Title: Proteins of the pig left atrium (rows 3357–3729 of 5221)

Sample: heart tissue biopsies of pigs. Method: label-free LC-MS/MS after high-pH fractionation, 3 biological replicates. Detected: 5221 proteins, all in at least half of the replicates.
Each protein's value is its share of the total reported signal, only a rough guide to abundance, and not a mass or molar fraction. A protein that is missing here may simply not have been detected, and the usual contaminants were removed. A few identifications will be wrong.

3357. CD63, CD63 molecule — 9.6 ppm
3358. NOVA2, neuro-oncological ventral antigen 2 — 9.6 ppm
3359. ERLEC1, endoplasmic reticulum lectin 1 — 9.6 ppm
3360. PSME3, Sus scrofa proteasome (prosome, macropain) activator subunit 3 (PA28 gamma — 9.6 ppm
3361. CIAO1, cytosolic iron-sulfur assembly component 1 — 9.5 ppm
3362. ENSSSCG00000027345, Uncharacterized protein — 9.5 ppm
3363. ENSSSCG00000029003, Uncharacterized protein — 9.5 ppm
3364. RAVER1, Uncharacterized protein — 9.5 ppm
3365. TSN, translin — 9.5 ppm
3366. ENSSSCG00000003902, NOP2/Sun domain family, member 4 — 9.5 ppm
3367. VPS33A, Sus scrofa vacuolar protein sorting 33 homolog A (S. cerevisiae) (VPS33A), mRNA. — 9.5 ppm
3368. GNLY, granulysin — 9.5 ppm
3369. SYMPK, symplekin — 9.5 ppm
3370. MDC1, mediator of DNA-damage checkpoint 1 — 9.5 ppm
3371. THOC7, THO complex 7 homolog (Drosophila) — 9.5 ppm
3372. ENSSSCG00000004221, histidine triad nucleotide binding protein 3 — 9.5 ppm
3373. USP19, ubiquitin specific peptidase 19 — 9.5 ppm
3374. RAB23, RAB23, member RAS oncogene family — 9.4 ppm
3375. UBE4A, ubiquitination factor E4A — 9.4 ppm
3376. DNAJC10, DnaJ (Hsp40) homolog, subfamily C, member 10 — 9.4 ppm
3377. SCYL1, SCY1-like 1 (S. cerevisiae) — 9.4 ppm
3378. CCDC25, coiled-coil domain containing 25 — 9.4 ppm
3379. GAS6, Uncharacterized protein — 9.4 ppm
3380. CCDC170, coiled-coil domain containing 170 — 9.4 ppm
3381. TSC2, tuberous sclerosis 2 — 9.4 ppm
3382. DR1, down-regulator of transcription 1, TBP-binding (negative cofactor 2) — 9.4 ppm
3383. SRSF5, serine/arginine-rich splicing factor 5 — 9.3 ppm
3384. ENSSSCG00000022612, Uncharacterized protein — 9.3 ppm
3385. LUZP1, leucine zipper protein 1 — 9.3 ppm
3386. ENSSSCG00000027919 — 9.3 ppm
3387. C1QC, complement component 1, q subcomponent, C chain — 9.3 ppm
3388. ADNP, Sus scrofa activity-dependent neuroprotector homeobox (ADNP), mRNA. — 9.3 ppm
3389. WASHC4 — 9.3 ppm
3390. ABCC1, Uncharacterized protein — 9.3 ppm
3391. NMRAL1, NmrA-like family domain containing 1 — 9.3 ppm
3392. BAG5_tv3, BCL2-associated athanogene 5 — 9.3 ppm
3393. ENSSSCG00000022362 — 9.3 ppm
3394. ENSSSCG00000024928 — 9.3 ppm
3395. RING1, Sus scrofa ring finger protein 1 (RING1), mRNA. — 9.2 ppm
3396. STX17, syntaxin 17 — 9.2 ppm
3397. RPAP3, RNA polymerase II associated protein 3 — 9.2 ppm
3398. FOXRED1, FAD-dependent oxidoreductase domain containing 1 — 9.2 ppm
3399. LEMD3, LEM domain containing 3 — 9.2 ppm
3400. EPS8 — 9.2 ppm
3401. RANGAP1, Ran GTPase activating protein 1 — 9.2 ppm
3402. GOSR1, golgi SNAP receptor complex member 1 — 9.2 ppm
3403. JPT1, hematological and neurological expressed 1 — 9.1 ppm
3404. ENSSSCG00000000243, Platelet factor 4 — 9.1 ppm
3405. MTPAP, Uncharacterized protein — 9.1 ppm
3406. ENSSSCG00000025550, chimerin 1 — 9.1 ppm
3407. SLTM, Uncharacterized protein — 9.1 ppm
3408. DIAPH2, diaphanous-related formin 2 — 9.1 ppm
3409. BORCS6, chromosome 17 open reading frame 59 — 9.1 ppm
3410. FBXO7, Sus scrofa F-box protein 7 (FBXO7), mRNA. — 9.1 ppm
3411. UBQLN4, ubiquilin 4 — 9.1 ppm
3412. ENSSSCG00000022367, Uncharacterized protein — 9.1 ppm
3413. CTR9, CTR9, Paf1/RNA polymerase II complex component — 9.1 ppm
3414. STXBP6, Syntaxin-binding protein 6 — 9 ppm
3415. CHCHD5, coiled-coil-helix-coiled-coil-helix domain containing 5 — 9 ppm
3416. ENSSSCG00000024931, nudix (nucleoside diphosphate linked moiety X)-type motif 16 — 9 ppm
3417. PREPL, prolyl endopeptidase-like — 9 ppm
3418. ENSSSCG00000009721, Uncharacterized protein — 9 ppm
3419. POLR2I, Sus scrofa polymerase (RNA) II (DNA directed) polypeptide I, 14.5kDa (POLR2I), transcript variant 1, mRNA. — 9 ppm
3420. MRPS24, mitochondrial ribosomal protein S24 — 9 ppm
3421. ENSSSCG00000022457, nucleolar protein 3 (apoptosis repressor with CARD domain) — 9 ppm
3422. HMGN4, high mobility group nucleosomal binding domain 4 — 9 ppm
3423. ZC2HC1A, zinc finger, C2HC-type containing 1A — 9 ppm
3424. ZBTB20, Uncharacterized protein — 9 ppm
3425. RBBP6, retinoblastoma binding protein 6 — 8.9 ppm
3426. SORD, sorbitol dehydrogenase — 8.9 ppm
3427. GUCY1A3, guanylate cyclase soluble subunit alpha-3 — 8.9 ppm
3428. GVIN1, Uncharacterized protein — 8.9 ppm
3429. PVR, poliovirus receptor — 8.9 ppm
3430. TPMT, thiopurine S-methyltransferase — 8.9 ppm
3431. ENSSSCG00000022392, COP9 signalosome subunit 7B — 8.9 ppm
3432. PHTF2, putative homeodomain transcription factor 2 — 8.9 ppm
3433. ENSSSCG00000023496, Uncharacterized protein — 8.9 ppm
3434. ENSSSCG00000016544, Uncharacterized protein — 8.9 ppm
3435. CLPTM1, cleft lip and palate associated transmembrane protein 1 — 8.9 ppm
3436. ENSSSCG00000004122, epilepsy, progressive myoclonus type 2A, Lafora disease (laforin) — 8.9 ppm
3437. TES, testis derived transcript (3 LIM domains) — 8.9 ppm
3438. ATP6V1G1 — 8.9 ppm
3439. MTUS2, Uncharacterized protein — 8.8 ppm
3440. SUGP2, SURP and G patch domain containing 2 — 8.8 ppm
3441. PTDSS1, phosphatidylserine synthase 1 — 8.8 ppm
3442. ARL6, ADP-ribosylation factor-like 6 — 8.8 ppm
3443. OXNAD1, oxidoreductase NAD-binding domain containing 1 — 8.8 ppm
3444. ASB2, ankyrin repeat and SOCS box containing 2 — 8.8 ppm
3445. HIP1R, huntingtin interacting protein 1 related — 8.7 ppm
3446. ATP6V1C1, ATPase, H+ transporting, lysosomal 42kDa, V1 subunit C1 — 8.7 ppm
3447. ENSSSCG00000028978 — 8.7 ppm
3448. TM9SF3, transmembrane 9 superfamily member 3 — 8.7 ppm
3449. ENSSSCG00000008939, immunoglobulin J polypeptide, linker protein for immunoglobulin alpha and mu polypeptides — 8.7 ppm
3450. SCAF4, SR-related CTD-associated factor 4 — 8.7 ppm
3451. PI4K2A, phosphatidylinositol 4-kinase type 2 alpha — 8.7 ppm
3452. VCPIP1 — 8.6 ppm
3453. ENSSSCG00000024944 — 8.6 ppm
3454. CHGB, Sus scrofa chromogranin B (secretogranin 1) (CHGB), mRNA. — 8.6 ppm
3455. UAP1, UDP-N-acetylglucosamine pyrophosphorylase 1 — 8.6 ppm
3456. FAR1, Fatty acyl-CoA reductase 1 — 8.6 ppm
3457. NTMT1, N-terminal Xaa-Pro-Lys N-methyltransferase 1 — 8.6 ppm
3458. PRPH, peripherin — 8.6 ppm
3459. PPIH, peptidylprolyl isomerase H (cyclophilin H) — 8.6 ppm
3460. TRAPPC11, trafficking protein particle complex 11 — 8.6 ppm
3461. DAAM1, dishevelled associated activator of morphogenesis 1 — 8.6 ppm
3462. ENSSSCG00000013651, ferredoxin 1-like — 8.6 ppm
3463. HNRNPLL, heterogeneous nuclear ribonucleoprotein L-like — 8.6 ppm
3464. CD58, lymphocyte function-associated antigen 3 — 8.6 ppm
3465. TUBA8 — 8.6 ppm
3466. ENSSSCG00000022165, Uncharacterized protein — 8.6 ppm
3467. SARM1, Sterile alpha and TIR motif-containing protein 1 — 8.6 ppm
3468. TUBB4A, tubulin, beta 4A class IVa — 8.5 ppm
3469. DNAJC7, DnaJ (Hsp40) homolog, subfamily C, member 7 — 8.5 ppm
3470. ARHGAP5, Uncharacterized protein — 8.5 ppm
3471. NBAS, Uncharacterized protein — 8.5 ppm
3472. VPS37A, Uncharacterized protein — 8.5 ppm
3473. ENSSSCG00000023560 — 8.5 ppm
3474. KCNJ3, Uncharacterized protein — 8.5 ppm
3475. ITSN2, intersectin 2 — 8.5 ppm
3476. SULT1A3, Uncharacterized protein — 8.5 ppm
3477. EXOSC10, exosome component 10 — 8.5 ppm
3478. PALM2 — 8.4 ppm
3479. XDH, xanthine dehydrogenase — 8.4 ppm
3480. PM20D1, peptidase M20 domain containing 1 — 8.4 ppm
3481. RAPGEF2, Rap guanine nucleotide exchange factor (GEF) 2 — 8.4 ppm
3482. C9orf78, chromosome 9 open reading frame 78 — 8.4 ppm
3483. CD2BP2, CD2 (cytoplasmic tail) binding protein 2 — 8.4 ppm
3484. ENSSSCG00000023954, Uncharacterized protein — 8.4 ppm
3485. PPTC7, PTC7 protein phosphatase homolog (S. cerevisiae) — 8.4 ppm
3486. TSC22D2, TSC22 domain family, member 2 — 8.4 ppm
3487. GNB1L, guanine nucleotide binding protein (G protein), beta polypeptide 1-like — 8.4 ppm
3488. ENSSSCG00000029657 — 8.4 ppm
3489. CDKN1B, cyclin-dependent kinase inhibitor 1B (p27, Kip1) — 8.4 ppm
3490. ENSSSCG00000030865, Uncharacterized protein — 8.3 ppm
3491. NCOR2, Sus scrofa nuclear receptor corepressor 2 (LOC733643), mRNA. — 8.3 ppm
3492. KIF1B, kinesin family member 1B — 8.3 ppm
3493. ENSSSCG00000028971, Uncharacterized protein — 8.3 ppm
3494. PAIP1, poly(A) binding protein interacting protein 1 — 8.3 ppm
3495. BCAS2, Sus scrofa breast carcinoma amplified sequence 2 (BCAS2), mRNA. — 8.3 ppm
3496. ABCF2, Uncharacterized protein — 8.3 ppm
3497. HAT1, histone acetyltransferase 1 — 8.3 ppm
3498. PPP1R13B — 8.3 ppm
3499. ENSSSCG00000022848, Uncharacterized protein — 8.3 ppm
3500. CREG1, cellular repressor of E1A-stimulated genes 1 — 8.3 ppm
3501. GLYR1, glyoxylate reductase 1 homolog (Arabidopsis) — 8.3 ppm
3502. PHI-1, Sus scrofa ubiquitous PKC-potentiated PP1 inhibitor (PHI-1), mRNA. — 8.3 ppm
3503. ANKRD13A — 8.3 ppm
3504. ENSSSCG00000030700, drebrin 1 — 8.2 ppm
3505. RARS2, Uncharacterized protein — 8.2 ppm
3506. TBC1D9B, TBC1 domain family, member 9B (with GRAM domain) — 8.2 ppm
3507. ENSSSCG00000027699, Uncharacterized protein — 8.2 ppm
3508. VAMP8, vesicle-associated membrane protein 8 — 8.2 ppm
3509. SLC12A2, solute carrier family 12 (sodium/potassium/chloride transporter), member 2 — 8.2 ppm
3510. ENSSSCG00000010154, tubulin folding cofactor E — 8.2 ppm
3511. ARAF, Serine/threonine-protein kinase A-Raf — 8.2 ppm
3512. GOLGA5, golgin A5 — 8.2 ppm
3513. GCLC, glutamate-cysteine ligase, catalytic subunit — 8.2 ppm
3514. CAMK2A, Uncharacterized protein — 8.2 ppm
3515. ENSSSCG00000027248, karyopherin alpha 4 (importin alpha 3) — 8.2 ppm
3516. ENSSSCG00000011329 — 8.2 ppm
3517. GOLGA1, Uncharacterized protein — 8.2 ppm
3518. CWC15, CWC15 spliceosome-associated protein — 8.1 ppm
3519. ITM2B, integral membrane protein 2B — 8.1 ppm
3520. PQBP1, Polyglutamine binding protein 1 — 8.1 ppm
3521. MRPL48, mitochondrial ribosomal protein L48 — 8.1 ppm
3522. ENSSSCP00000011158, membrane-associated ring finger (C3HC4) 5 — 8.1 ppm
3523. ENSSSCG00000025959, Uncharacterized protein — 8.1 ppm
3524. OMA1, OMA1 zinc metallopeptidase — 8.1 ppm
3525. CCNY, cyclin Y — 8.1 ppm
3526. ASH2L, ash2 (absent, small, or homeotic)-like (Drosophila) — 8.1 ppm
3527. SEH1L, SEH1-like (S. cerevisiae) — 8.1 ppm
3528. SEC24B, SEC24 family member B — 8.1 ppm
3529. ADAM10, Disintegrin and metalloproteinase domain-containing protein 10 — 8 ppm
3530. ENSSSCG00000003664, peptidylprolyl isomerase E (cyclophilin E) — 8 ppm
3531. IGSF1, immunoglobulin superfamily, member 1 — 8 ppm
3532. ARHGAP18, Uncharacterized protein — 8 ppm
3533. PNKP, polynucleotide kinase 3-phosphatase — 8 ppm
3534. TATDN3, TatD DNase domain containing 3 — 8 ppm
3535. ENSSSCG00000029475, Uncharacterized protein — 8 ppm
3536. SCYL2, Uncharacterized protein — 8 ppm
3537. RALGAPB, Uncharacterized protein — 8 ppm
3538. VTI1B, vesicle transport through interaction with t-SNAREs 1B — 8 ppm
3539. CSRP2, cysteine and glycine-rich protein 2 — 8 ppm
3540. CARD19, chromosome 9 open reading frame 89 — 8 ppm
3541. AKR1CL1, Aldo-keto reductase — 8 ppm
3542. ENSSSCG00000030243, Uncharacterized protein — 8 ppm
3543. NAAA, N-acylethanolamine acid amidase — 8 ppm
3544. NIPBL, Nipped-B homolog (Drosophila) — 8 ppm
3545. ENSSSCG00000007758 — 8 ppm
3546. RIC8A, RIC8 guanine nucleotide exchange factor A — 8 ppm
3547. ICAM1, Sus scrofa intercellular adhesion molecule-1 (ICAM-1), mRNA. — 7.9 ppm
3548. TSTA3, tissue specific transplantation antigen P35B — 7.9 ppm
3549. ENSSSCG00000027677, ABI family, member 3 — 7.9 ppm
3550. ABCA6, Uncharacterized protein — 7.9 ppm
3551. ARHGAP25, Rho GTPase activating protein 25 — 7.9 ppm
3552. VCAM1, vascular cell adhesion molecule 1 — 7.9 ppm
3553. B3GLCT, beta 1,3-galactosyltransferase-like — 7.9 ppm
3554. ENSSSCG00000000543, coiled-coil domain containing 91 — 7.9 ppm
3555. TMED5, transmembrane emp24 protein transport domain containing 5 — 7.9 ppm
3556. TIMM23, Uncharacterized protein — 7.9 ppm
3557. EML3, echinoderm microtubule associated protein like 3 — 7.9 ppm
3558. CRYM, crystallin, mu — 7.9 ppm
3559. GRK2, adrenergic, beta, receptor kinase 1 — 7.9 ppm
3560. ENSSSCG00000025392, Uncharacterized protein — 7.9 ppm
3561. TXLNG, taxilin gamma — 7.9 ppm
3562. LARP7, Sus scrofa La ribonucleoprotein domain family, member 7 (LARP7), mRNA. — 7.9 ppm
3563. EIF2B5, eukaryotic translation initiation factor 2B, subunit 5 epsilon, 82kDa — 7.9 ppm
3564. ENSSSCG00000009772, transmembrane emp24 domain trafficking protein 2 — 7.8 ppm
3565. PLEKHF1, pleckstrin homology domain containing, family F (with FYVE domain) member 1 — 7.8 ppm
3566. RRAGA, Ras-related GTP binding A — 7.8 ppm
3567. SLC25A22, solute carrier family 25 (mitochondrial carrier: glutamate), member 22 — 7.8 ppm
3568. ATF1, Sus scrofa cAMP responsive element binding protein 1 (CREB1), mRNA. — 7.8 ppm
3569. ENSSSCG00000028491, signal recognition particle 9kDa — 7.8 ppm
3570. LARP4, La ribonucleoprotein domain family, member 4 — 7.8 ppm
3571. SENP8, SUMO/sentrin specific peptidase family member 8 — 7.8 ppm
3572. OCRL, oculocerebrorenal syndrome of Lowe — 7.8 ppm
3573. MRM3, RNA methyltransferase like 1 — 7.7 ppm
3574. DNMT1, DNA (cytosine-5-)-methyltransferase 1 — 7.7 ppm
3575. PIR, pirin (iron-binding nuclear protein) — 7.7 ppm
3576. ENSSSCG00000027283, Uncharacterized protein — 7.7 ppm
3577. WDR26, WD repeat domain 26 — 7.7 ppm
3578. TSC1, Uncharacterized protein — 7.7 ppm
3579. PNN, pinin, desmosome associated protein — 7.7 ppm
3580. SERPINA7, Sus scrofa serpin peptidase inhibitor, clade A (alpha-1 antiproteinase, antitrypsin), member 7 (SERPINA7), mRNA. — 7.7 ppm
3581. BAG1, BCL2-associated athanogene — 7.7 ppm
3582. CRBN, cereblon — 7.7 ppm
3583. ENSSSCG00000020698 — 7.7 ppm
3584. RP2, retinitis pigmentosa 2 (X-linked recessive) — 7.7 ppm
3585. GPAT3, 1-acylglycerol-3-phosphate O-acyltransferase 9 — 7.7 ppm
3586. ENSSSCG00000013369 — 7.7 ppm
3587. KBTBD11, kelch repeat and BTB (POZ) domain containing 11 — 7.6 ppm
3588. ZPR1, ZPR1 zinc finger — 7.6 ppm
3589. RAB22A, Sus scrofa RAB22A, member RAS oncogene family (RAB22A), mRNA. — 7.6 ppm
3590. TECTA, tubulin folding cofactor E-like — 7.6 ppm
3591. EPB42, erythrocyte membrane protein band 4.2 — 7.6 ppm
3592. ENSSSCG00000011105, Uncharacterized protein — 7.6 ppm
3593. IFI30, Gamma-interferon-inducible-lysosomal thiol reductase — 7.6 ppm
3594. GBP2, Sus scrofa guanylate binding protein 2, interferon-inducible (GBP2), mRNA. — 7.6 ppm
3595. CWF19L1, CWF19-like 1, cell cycle control (S. pombe) — 7.6 ppm
3596. CRP, Sus scrofa C-reactive protein, pentraxin-related (CRP), mRNA. — 7.6 ppm
3597. TOR1AIP2 — 7.6 ppm
3598. ASAP2, ArfGAP with SH3 domain, ankyrin repeat and PH domain 2 — 7.6 ppm
3599. XRCC5, X-ray repair complementing defective repair in Chinese hamster cells 5 (double-strand-break rejoining) — 7.6 ppm
3600. ENSSSCG00000008057, N-acetylglucosamine-6-phosphate deacetylase — 7.6 ppm
3601. SNTB1, syntrophin, beta 1 (dystrophin-associated protein A1, 59kDa, basic component 1) — 7.6 ppm
3602. UNC45A, unc-45 homolog A (C. elegans) — 7.6 ppm
3603. PDZD8, PDZ domain containing 8 — 7.6 ppm
3604. NAGA, Sus scrofa N-acetylgalactosaminidase, alpha- (NAGA), mRNA. — 7.6 ppm
3605. BCCIP, BRCA2 and CDKN1A interacting protein — 7.6 ppm
3606. KPNA1, Sus scrofa karyopherin alpha 1 (importin alpha 5) (KPNA1), mRNA. — 7.6 ppm
3607. VAT1L, vesicle amine transport 1-like — 7.5 ppm
3608. TRIM59 — 7.5 ppm
3609. INMT — 7.5 ppm
3610. FKBP7, FK506 binding protein 7 — 7.5 ppm
3611. XRCC6, X-ray repair complementing defective repair in Chinese hamster cells 6 — 7.5 ppm
3612. SELENOF, Selenoprotein F — 7.5 ppm
3613. EIPR1, tumor suppressing subtransferable candidate 1 — 7.5 ppm
3614. MVK, mevalonate kinase — 7.5 ppm
3615. GPX8, glutathione peroxidase 8 (putative) — 7.5 ppm
3616. RPL7L1, Large ribosomal subunit protein uL30 — 7.5 ppm
3617. REPS1, RALBP1 associated Eps domain containing 1 — 7.5 ppm
3618. PIN4, protein (peptidylprolyl cis/trans isomerase) NIMA-interacting, 4 (parvulin) — 7.5 ppm
3619. STX5, syntaxin 5 — 7.5 ppm
3620. PRPS2, phosphoribosyl pyrophosphate synthetase 2 — 7.5 ppm
3621. NUBP2, nucleotide binding protein 2 — 7.4 ppm
3622. EIF4E3, eukaryotic translation initiation factor 4E family member 3 — 7.4 ppm
3623. ENSSSCG00000025215, Uncharacterized protein — 7.4 ppm
3624. UBE2Q1, ubiquitin-conjugating enzyme E2Q family member 1 — 7.4 ppm
3625. IFIT2, interferon-induced protein with tetratricopeptide repeats 2 — 7.4 ppm
3626. ENSSSCG00000023853, Uncharacterized protein — 7.4 ppm
3627. SSR3, signal sequence receptor, gamma (translocon-associated protein gamma) — 7.4 ppm
3628. MYO6, myosin VI — 7.4 ppm
3629. CA14, carbonic anhydrase XIV — 7.3 ppm
3630. BRD3, bromodomain containing 3 — 7.3 ppm
3631. CPSF2, Uncharacterized protein — 7.3 ppm
3632. COMMD10, COMM domain containing 10 — 7.3 ppm
3633. SRSF9, serine/arginine-rich splicing factor 9 — 7.3 ppm
3634. ENSSSCG00000006351, Purkinje cell protein 4 like 1 — 7.3 ppm
3635. ENSSSCG00000003655 — 7.3 ppm
3636. GGT5, gamma-glutamyltransferase 5 — 7.3 ppm
3637. LARP4B, La ribonucleoprotein domain family, member 4B — 7.3 ppm
3638. RCCD1, RCC1 domain containing 1 — 7.3 ppm
3639. POLR2G, polymerase (RNA) II (DNA directed) polypeptide G — 7.3 ppm
3640. GTF2F2, Sus scrofa general transcription factor IIF, polypeptide 2, 30kDa (GTF2F2), mRNA. — 7.3 ppm
3641. ANXA8, Sus scrofa annexin A8 (ANXA8), mRNA. — 7.3 ppm
3642. ENSSSCG00000026893, Uncharacterized protein — 7.3 ppm
3643. CGI-51, Uncharacterized protein — 7.3 ppm
3644. POLR2H, polymerase (RNA) II (DNA directed) polypeptide H — 7.2 ppm
3645. GABPB1, GA binding protein transcription factor, beta subunit 1 — 7.2 ppm
3646. DFFA, DNA fragmentation factor, 45kDa, alpha polypeptide — 7.2 ppm
3647. OARD1, Uncharacterized protein — 7.2 ppm
3648. ENSSSCG00000024540, Uncharacterized protein — 7.2 ppm
3649. TBC1D5, TBC1 domain family, member 5 — 7.2 ppm
3650. CARNMT1, chromosome 9 open reading frame 41 — 7.2 ppm
3651. NUDT6, nudix (nucleoside diphosphate linked moiety X)-type motif 6 — 7.2 ppm
3652. ISLR, Uncharacterized protein — 7.2 ppm
3653. DPM1, Sus scrofa dolichyl-phosphate mannosyltransferase polypeptide 1, catalytic subunit (DPM1), mRNA. — 7.2 ppm
3654. ENSSSCG00000003602, penta-EF-hand domain containing 1 — 7.2 ppm
3655. PTBP2, Uncharacterized protein — 7.2 ppm
3656. PDE3A, phosphodiesterase 3A, cGMP-inhibited — 7.2 ppm
3657. EXOC4, Uncharacterized protein — 7.2 ppm
3658. GPALPP1, GPALPP motifs containing 1 — 7.2 ppm
3659. RETSAT, All-trans-retinol 13,14-reductase — 7.2 ppm
3660. SGCE, sarcoglycan, epsilon — 7.2 ppm
3661. LRRC20, leucine rich repeat containing 20 — 7.2 ppm
3662. ARG1, Arginase-1 — 7.1 ppm
3663. VPS37C, vacuolar protein sorting 37 homolog C (S. cerevisiae) — 7.1 ppm
3664. DHX29 — 7.1 ppm
3665. THOC3, THO complex 3 — 7.1 ppm
3666. ENSSSCG00000026231, Uncharacterized protein — 7.1 ppm
3667. SPTLC1, serine palmitoyltransferase, long chain base subunit 1 — 7.1 ppm
3668. ENSSSCG00000014623, Uncharacterized protein — 7.1 ppm
3669. FCHO2, FCH domain only 2 — 7.1 ppm
3670. FOXK1, forkhead box K1 — 7.1 ppm
3671. TRIM63, tripartite motif containing 63, E3 ubiquitin protein ligase — 7.1 ppm
3672. COX15, cytochrome c oxidase assembly homolog 15 (yeast) — 7.1 ppm
3673. ENSSSCG00000006221, Uncharacterized protein — 7.1 ppm
3674. ENSSSCG00000025731, alkB, alkylation repair homolog 3 (E. coli) — 7.1 ppm
3675. ADSS, adenylosuccinate synthetase isozyme 2 — 7 ppm
3676. CRLF3, Sus scrofa cytokine receptor-like factor 3 (CRLF3), mRNA. — 7 ppm
3677. ENSSSCG00000027912, COMM domain containing 8 — 7 ppm
3678. NGLY1, N-glycanase 1 — 7 ppm
3679. GAS7, growth arrest-specific 7 — 7 ppm
3680. PRKG1, cGMP-dependent protein kinase 1 — 7 ppm
3681. ANKLE2, ankyrin repeat and LEM domain containing 2 — 7 ppm
3682. RMND1, required for meiotic nuclear division 1 homolog (S. cerevisiae) — 7 ppm
3683. COX16, COX16 cytochrome c oxidase assembly homolog (S. cerevisiae) — 7 ppm
3684. ZFYVE20, Uncharacterized protein — 7 ppm
3685. ENSSSCG00000021485, Uncharacterized protein — 7 ppm
3686. ENSSSCG00000006109, family with sequence similarity 92, member A1 — 7 ppm
3687. DDX18, DEAD (Asp-Glu-Ala-Asp) box polypeptide 18 — 7 ppm
3688. ACBD5, acyl-CoA binding domain containing 5 — 7 ppm
3689. NAV1, Uncharacterized protein — 7 ppm
3690. CNOT3, CCR4-NOT transcription complex, subunit 3 — 7 ppm
3691. GGPS1, Uncharacterized protein — 7 ppm
3692. MALT1, mucosa associated lymphoid tissue lymphoma translocation gene 1 — 7 ppm
3693. ENSSSCG00000027683, ubiquitin specific peptidase 39 — 6.9 ppm
3694. NCALD, neurocalcin delta — 6.9 ppm
3695. NUBPL, Uncharacterized protein — 6.9 ppm
3696. MTO1, mitochondrial tRNA translation optimization 1 — 6.9 ppm
3697. SEC23B, Sec23 homolog B (S. cerevisiae) — 6.9 ppm
3698. ENSSSCG00000024616, Uncharacterized protein — 6.9 ppm
3699. PPIL3, peptidylprolyl isomerase (cyclophilin)-like 3 — 6.9 ppm
3700. CFP, complement factor properdin — 6.9 ppm
3701. ELMO1, engulfment and cell motility 1 — 6.9 ppm
3702. SRF, serum response factor (c-fos serum response element-binding transcription factor) — 6.9 ppm
3703. RPTOR, Uncharacterized protein — 6.9 ppm
3704. ACOT8, acyl-CoA thioesterase 8 — 6.9 ppm
3705. ENSSSCG00000003727, trafficking protein particle complex 8 — 6.9 ppm
3706. GATD1, Parkinson disease 7 domain containing 1 — 6.9 ppm
3707. CALCOCO1, calcium binding and coiled-coil domain 1 — 6.8 ppm
3708. ENSSSCG00000030519, Uncharacterized protein — 6.8 ppm
3709. ENSSSCG00000023425, Uncharacterized protein — 6.8 ppm
3710. RHOG — 6.8 ppm
3711. ENSSSCG00000029481, complexin 1 — 6.8 ppm
3712. GRK5, G protein-coupled receptor kinase 5 — 6.8 ppm
3713. ATP13A1, ATPase type 13A1 — 6.8 ppm
3714. ENSSSCG00000024838, Uncharacterized protein — 6.8 ppm
3715. GAB1, GRB2-associated binding protein 1 — 6.8 ppm
3716. STAB1, stabilin 1 — 6.8 ppm
3717. GTF3C1, general transcription factor IIIC, polypeptide 1, alpha 220kDa — 6.8 ppm
3718. CTGF, connective tissue growth factor precursor — 6.8 ppm
3719. ENSSSCG00000023748, family with sequence similarity 96, member B — 6.7 ppm
3720. NISCH, nischarin — 6.7 ppm
3721. SERPINA5, serpin peptidase inhibitor, clade A (alpha-1 antiproteinase, antitrypsin), member 5 — 6.7 ppm
3722. PTBP3, Sus scrofa ROD1 regulator of differentiation 1 (S. pombe) (ROD1), mRNA. — 6.7 ppm
3723. PPP1R21, protein phosphatase 1, regulatory subunit 21 — 6.7 ppm
3724. MEPCE, Uncharacterized protein — 6.7 ppm
3725. ZHX2, zinc fingers and homeoboxes 2 — 6.7 ppm
3726. SMAD5, Uncharacterized protein — 6.7 ppm
3727. GDE1, glycerophosphodiester phosphodiesterase 1 — 6.7 ppm
3728. ENSSSCG00000024951, Rho GTPase activating protein 17 — 6.7 ppm
3729. ENSSSCG00000027613, triadin — 6.7 ppm